TG O-18:0_16:0_18:2

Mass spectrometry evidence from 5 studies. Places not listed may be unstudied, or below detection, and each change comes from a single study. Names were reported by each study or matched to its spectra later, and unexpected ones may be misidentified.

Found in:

• liver (Mus musculus) | 2 studies
• blood plasma (Mus musculus) | 1 study
• liver tumor (Mus musculus) | 1 study

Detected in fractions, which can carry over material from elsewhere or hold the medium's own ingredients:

• heart, mitochondria (Mus musculus) | 1 study

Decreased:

• plasma of female mice with experimental autoimmune encephalomyelitis | lauric acid-rich diet vs normal chow, both with vehicle | 6x (n=9)